**surf6 – Kynurenine aminotransferase 1 in Danio rerio**

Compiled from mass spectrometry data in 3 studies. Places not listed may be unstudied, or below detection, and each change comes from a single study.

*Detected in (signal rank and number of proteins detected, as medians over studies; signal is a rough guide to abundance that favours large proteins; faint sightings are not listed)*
- larval trunk — rank 2900 of 5700 (1 study)
- PAC2 cells — rank 3300 of 6400 (1 study)
- liver — rank 3600 of 5200 (1 study)

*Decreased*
- day 28 (late stationary phase) vs day 4 (early exponential phase) — zebrafish PAC2 embryonic cell line cultured cells — 1.8× (n=3)